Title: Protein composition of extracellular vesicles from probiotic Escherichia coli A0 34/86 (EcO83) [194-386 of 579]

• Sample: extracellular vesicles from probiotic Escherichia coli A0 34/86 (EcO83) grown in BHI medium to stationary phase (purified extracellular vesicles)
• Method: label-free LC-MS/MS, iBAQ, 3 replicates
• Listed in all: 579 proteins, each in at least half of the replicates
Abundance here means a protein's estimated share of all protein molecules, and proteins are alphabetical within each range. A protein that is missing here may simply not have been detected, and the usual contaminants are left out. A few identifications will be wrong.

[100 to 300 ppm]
acpP [P0A6A8]; cpdB [P08331]; flgI [P0A6S3]; fpr [P28861]; grxA [P68688]; macA [P75830]; nlpC [P23898]; pyrG [P0A7E5]; rplO [P02413]; ydeR [P77294]; yedD [P31063]; ygdI [P65292].

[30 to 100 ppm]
acnB [P36683]; acrA [P0AE06]; amiB [P26365]; ampC [P00811]; arcA [P0A9Q1]; atpF [P0ABA0]; avtA [P09053]; bcsC [P37650]; bepA [P66948]; btuF [P37028]; cadA [P0A9H3]; crr [P69783]; cysJ [P38038]; cysK [P0ABK5]; dacA [P0AEB2]; dacC [P08506]; damX [P11557]; dapA [P0A6L2]; dapD [P0A9D8]; degQ [P39099]; dsbB [P0A6M2].
dsbG [P77202]; epd [P0A9B6]; ettA [P0A9W3]; fabG [P0AEK2]; fecB [P15028]; fepB [P0AEL6]; fklB [P0A9L3]; flgK [P33235]; flgL [P29744]; ftsP [P26648]; galU [P0AEP3]; glnA [P0A9C5]; glpQ [P09394]; grcA [P68066]; guaB [P0ADG7]; hldD [P67910]; hns [P0ACF8]; htpX [P23894]; hupA [P0ACF0]; hxpB [P77247]; infC [P0A707].
lamB [P02943]; lysU [P0A8N5]; mdoG [P33136]; mltC [P0C066]; mrcB [P02919]; nupC [P0AFF2]; ppiD [P0ADY1]; pqiC [P0AB10]; prc [P23865]; proP [P0C0L7]; ptrA [P05458]; ptsG [P69786]; purH [P15639]; pykF [P0AD61]; rplY [P68919]; rpsA [P0AG67]; secY [P0AGA2]; seqA [P0AFY8]; slt [P0AGC3]; slyA [P0A8W2]; sucD [P0AGE9].
sufC [P77499]; tamA [P0ADE4]; tcyP [P77529]; tesA [P0ADA1]; thiB [P31550]; tmaR [P0A8M6]; tolQ [P0ABU9]; tolR [P0ABV6]; topA [P06612]; ugpB [P0AG80]; uidA [P05804]; uxaA [P42604]; yaeH [P62768]; yafK [P0AA99]; yajI [P46122]; ybdG [P0AAT4]; ybiT [P0A9U3]; ybjP [P75818]; ybjQ [P0A8C1]; ycaL [P43674]; yciI [P0AB55].
ydeT [P76137]; yegP [P76402]; yfaZ [P76471]; yfdQ [P76513]; yfhG [P0AD44]; ygiB [P0ADT2]; yiaF [P0ADK0]; yibN [P0AG27]; yidC [P25714]; yjcO [P0AF56]; ynjE [P78067]; yoaF [P64493]; znuA [P39172].

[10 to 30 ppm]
accC [P24182]; aceE [P0AFG8]; acuI [P26646]; agp [P19926]; amiD [P75820]; ampH [P0AD70]; aphA [P0AE22]; asnS [P0A8M0]; atpC [P0A6E6]; atpD [P0ABB4].
bfr [P0ABD3]; bglX [P33363]; bipA [P0DTT0]; bolA [P0ABE2]; carA [P0A6F1]; crp [P0ACJ8]; cspA [P0A9X9]; cyoA [P0ABJ1]; cyoB [P0ABI8]; digH [P64426].
efp [P0A6N4]; eptC [P0CB39]; fhuE [P16869]; fimD [P30130]; flgE [P75937]; frdA [P00363]; frdB [P0AC47]; fusA [P0A6M8]; gadC [P63235]; ghrB [P37666].
helD [P15038]; hflC [P0ABC3]; hisS [P60906]; hslU [P0A6H5]; htpG [P0A6Z3]; ilvA [P04968]; iscS [P0A6B7]; ldhA [P52643]; lepB [P00803]; lpdA [P0A9P0].
lpxT [P76445]; lysS [P0A8N3]; malE [P0AEX9]; mdoB [P39401]; metK [P0A817]; minD [P0AEZ3]; mlaD [P64604]; mliC [P28224]; mppA [P77348]; mrcA [P02918].
mreB [P0A9X4]; mtlA [P00550]; napA [P33937]; nlpI [P0AFB1]; nrdA [P00452]; nusB [P0A780]; nusG [P0AFG0]; pepP [P15034]; pflB [P09373]; ppc [P00864].
prlC [P27298]; psd [P0A8K1]; pyrF [P08244]; rho [P0AG30]; rne [P21513]; rplU [P0AG48]; secB [P0AG86]; secD [P0AG90]; secG [P0AG99]; spy [P77754].
tar [P07017]; tig [P0A850]; upp [P0A8F0]; valS [P07118]; yaiO [Q47534]; yceB [P0AB26]; yceI [P0A8X2]; yddB [P31827]; ygcG [P55140]; yggX [P0A8P3].
yghJ [P0CK95]; yidQ [P0ADM4]; yiiQ [P32160]; zinT [P76344].